# rpl11, Large ribosomal subunit protein uL11, Methanococcus maripaludis

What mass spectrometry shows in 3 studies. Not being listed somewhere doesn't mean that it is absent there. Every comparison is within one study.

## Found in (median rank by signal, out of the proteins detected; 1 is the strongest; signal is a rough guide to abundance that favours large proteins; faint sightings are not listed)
• cultured cells — rank 60 of 730 (3 studies, 55 to 73)
• cultured cells (Methanococcus maripaludis with Desulfovibrio vulgaris) — rank 180 of 3000 (1 study)

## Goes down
• syntrophic coculture of Methanococcus maripaludis and Desulfovibrio vulgaris | HR2 coculture sample 300 vs ancestral coculture | 1.7× (n=5)
• syntrophic coculture of Methanococcus maripaludis and Desulfovibrio vulgaris | HR2 coculture sample 1000 vs ancestral coculture | 2.5× (n=5)